## Homo sapiens Probable threonine protease PRSS50 (PRSS50)

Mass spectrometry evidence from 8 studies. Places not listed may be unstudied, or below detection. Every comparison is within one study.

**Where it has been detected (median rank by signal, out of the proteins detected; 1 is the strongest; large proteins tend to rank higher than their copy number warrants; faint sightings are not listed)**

- sperm  #1500 of 5000 (5 studies, 1000 to 2200)
- platelets  #1700 of 3800 (2 studies, 1100 to 2400)

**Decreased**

- Sertoli cell only syndrome vs obstructive azoospermia with normal spermatogenesis, in formalin-fixed paraffin-embedded testis biopsies from men with azoospermia: 47× (n=9)